TG 19:1_18:1_18:1

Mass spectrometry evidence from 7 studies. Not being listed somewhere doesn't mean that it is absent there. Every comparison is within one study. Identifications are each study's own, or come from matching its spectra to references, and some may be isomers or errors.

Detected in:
* skeletal muscle (Danio rerio): 1 study
* bone (Homo sapiens): 1 study
* superior frontal grey matter (Homo sapiens): 1 study
* superior frontal white matter (Homo sapiens): 1 study
* superior parietal grey matter (Homo sapiens): 1 study
* superior parietal white matter (Homo sapiens): 1 study
* A375 cells (Homo sapiens): 1 study
* MIA PaCa-2 cells (Homo sapiens): 1 study
* liver (Mus musculus): 1 study

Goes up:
* hepatocyte-specific Fitm2 knockout vs floxed control, in liver of chow-fed mice: 3.1x (n=5)
* 3 days after induction of differentiation vs preadipocytes, in primary human subcutaneous white preadipocytes expanded in culture and differentiated into adipocytes: 5x (n=3)